CPT2 Carnitine palmitoyltransferase 2 in Felis catus

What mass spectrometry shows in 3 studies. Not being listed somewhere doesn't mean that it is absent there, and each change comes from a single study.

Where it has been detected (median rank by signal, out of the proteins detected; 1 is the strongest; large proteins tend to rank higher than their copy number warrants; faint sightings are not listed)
- heart | no. 180 of 530 (1 study)
- oocytes | no. 1100 of 3200 (1 study)
- skeletal muscle | no. 920 of 2100 (1 study)